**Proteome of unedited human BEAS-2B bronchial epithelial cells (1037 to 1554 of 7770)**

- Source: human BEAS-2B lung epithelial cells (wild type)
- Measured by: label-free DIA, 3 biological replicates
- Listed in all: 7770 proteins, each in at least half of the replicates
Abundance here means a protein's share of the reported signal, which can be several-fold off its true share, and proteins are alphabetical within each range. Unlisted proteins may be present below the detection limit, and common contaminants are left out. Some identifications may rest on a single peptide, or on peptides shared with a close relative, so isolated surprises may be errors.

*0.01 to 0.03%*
ABCD3; ABI1; ACAT2; ACIN1; ACO2; ACOT9; ACSF2; ACTL6A; ACYP1; ADAR; ADPRS; ADSL; AGPS; AK3; AKAP12; ANLN; ANXA4; AP2A2; AP3B1; ARHGEF2; ATAD3A; ATL3; ATP2B4; ATP5MG; ATP5MK.
ATP6V1B2; ATP6V1G1; AXL; BAX; BAZ1B; BCAM; BCAT1; BCAT2; BIN1; BLM; CARM1; CARS1; CBFB; CBR3; CCAR1; CCDC50; CCN1; CD2AP; CD46; CDH2; CDIPT; CDK1; CDK4; CFAP20; CGGBP1.
CHD4; CHMP1A; CHORDC1; CKB; CLNS1A; CMPK1; CNDP2; COA3; COG1; COPB2; COPS2; COPS3; COX7A2L; CPSF7; CRTAP; CRYZ; CSK; CSNK1A1; CSNK2A1; CSNK2B; CTNNBL1; CYC1; DCTN3; DCTN4; DCTPP1.
DCXR; DDAH2; DDX23; DDX46; DECR1; DENR; DNAJA2; DNAJB1; DNAJB11; DNAJB4; DNAJC7; DNAJC9; DNM3; DOCK7; DRG1; DUSP3; DYNC1LI1; DYNC2I2; EBNA1BP2; EBP; ECI1; EDF1; EDIL3; EIF1; EIF1AX.
EIF3I; EIF4G2; EIF5B; ELOC; EPHA2; EPHX1; EPS8L2; ESD; ESYT1; EXOC2; EXOSC4; FAF2; FAM228A; FAM98A; FARSA; FBXL18; FERMT2; FGF2; FKBP5; FKBP9; FLOT2; FN1; FUBP3; GAPVD1; GBA1.
GBP1; GCLM; GGH; GIPC1; GLE1; GLG1; GLS; GMPPA; GNG12; GNPDA1; GNPNAT1; GPAA1; GPC1; GPX1; GRPEL1; GSTK1; GSTM3; GYG1; H1-0; H2BC26; HCFC1; HEATR6; HEBP1; HERC4; HEXA.
HGS; HMGB1; HMGB3; HMOX2; HNRNPUL1; HSD17B12; HSPA2; HUWE1; IARS2; IDH3A; IFI16; IK; IL18; ILK; ILKAP; IMPA1; KIF11; KIF4A; KLC4; L1CAM; LAMP2; LAMTOR1; LAMTOR2; LAP3; LARP1.
LIMS1; LIN7C; LIPA; LRRC40; LRSAM1; LSM6; LSS; LUC7L; LUZP1; MACF1; MACROH2A1; MAGT1; MAP3K20; MAP4K4; MAPK1; MARCKSL1; MARS1; MAVS; MCMBP; MIEN1; MMP14; MOGS; MRPL12; MRPS23; MSH2.
MT-CO2; MTA2; MTCH1; MTREX; MYEF2; MYG1; MYH10; MYO1B; NAA50; NCAPD2; NCBP1; NCBP2; NCKAP1; NDUFA10; NDUFAB1; NDUFB10; NDUFS1; NDUFS3; NDUFS8; NECAP1; NHERF1; NIBAN1; NIBAN2; NIPBL; NIPSNAP3A.
NOC2L; NOP10; NOP56; NPC1; NUCB1; NUCB2; NUDCD2; NUDT5; NUP155; NUP205; NUP88; OCIAD1; OGDH; OSBPL9; OXCT1; OXSR1; P4HA1; P4HA2; PAWR; PCYOX1; PCYT1A; PDCD10; PEBP1; PELP1; PEPD.
PFAS; PGAM5; PGM1; PGM2; PLOD1; PLOD3; PMPCA; PNP; POC1B; PPID; PPM1G; PPP1R7; PPP2R2A; PPP2R5D; PPP4C; PPP5C; PRC1; PRDX4; PREB; PRIMPOL; PRKAR2A; PRPF19; PRPF31; PRRC1; PSMB10.
PSMB5; PSMD4; PSMD5; PSME3; PSMF1; PSPC1; PTGR1; PTK2; PTK7; PTPA; PTPN1; PTPRK; PUF60; PVR; QKI; RAB1B; RAB31; RAB32; RAB34; RANBP2; RANBP3; RBM12; RBM25; RDH11; RECQL.
RFC2; RFC3; RFC4; RNPS1; RO60; RPA1; RPL23A; RPL29; RPL31; RPS14; RPS5; RPS6KA3; RPS7; RRAS2; RRBP1; RSL1D1; RTRAF; S100A16; SAE1; SAFB; SAMM50; SCAF4; SCCPDH; SCRIB; SDAD1.
SEC13; SEC31A; SEPTIN8; SERPINB9; SERPINE2; SF3A3; SF3B6; SFXN3; SH2D4A; SH3GL1; SHMT1; SLC2A1; SLC30A7; SLC43A3; SLC7A1; SLC7A5; SMARCA5; SMC1A; SMC3; SMS; SMURF2; SNRNP40; SNX6; SOD1; SPAG9.
SPART; SPC24; SPCS2; SRP54; SRRM2; SRSF10; STAU1; STOM; STOML2; SUCLG2; SUMF2; SWAP70; TACSTD2; TAF6; TARDBP; TCAF1; TCEA1; TCERG1; TCOF1; TECR; TFAM; TFRC; TGFBI; THUMPD1; TIMM13.
TJP2; TM9SF3; TMED5; TMEM258; TMEM65; TMOD3; TMX3; TNKS1BP1; TOMM34; TOP1; TOP2B; TPT1; TRA2A; TRAP1; TRIP13; TSFM; TTC1; TTLL12; TUBA4A; TUBB3; TWF2; TXLNA; UBAP2L; UBLCP1; UMPS.
UQCRFS1; UQCRH; USO1; VAMP8; VAPB; VPS25; VPS29; VPS4A; VRK1; WARS1; WDR18; XPNPEP1; XPOT; ZW10.

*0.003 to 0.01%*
ADRM1; AIFM1; ALDH1A3; APOL2; AQR; ATP1B1; ATXN10; ATXN2L; BAG3; BLVRB; CAST.
CDC73; CDCP1; CDK11B; COPG2; CPPED1; CREB1; CSTF1; CSTF2; CTNNB1; CTSC; CYB5R1.
DCTD; DDAH1; DHCR7; DHRS1; DNAJB6; DPM1; DPP3; DYNLRB1; DYNLT1; ECE1; ECH1.
ECI2; ECPAS; EGFR; EIF2A; ELOVL5; ENOPH1; F11R; FAM120A; FXR2; GALK1; GET4.
GHITM; HCCS; HSPBP1; IDE; IGF2R; LAMB1; LOXL2; LRP1; LSM14B; LUC7L3; MAP2K2.
MEST; MRE11; MRPS16; MYBBP1A; NDC80; NDRG3; NIT1; NOMO1; NPTN; NUP54; NUP85.
OSTF1; P3H1; PFDN5; PFKM; PGM3; PNN; PPIG; PPP1R18; PRKRA; PRPF4; PUM1.
RAD50; REEP5; RPRD1B; SEC23B; SLC25A13; SNRPA; SNW1; SNX5; SRP72; SRSF2; STXBP1.
THOC3; THOP1; TM9SF4; TMED7; TP53BP1; TRIP6; TSN; UBA6; UBE2K; UBL4A; UBXN4.
UHRF1; UNC45A; WDR36; WDR77; YES1.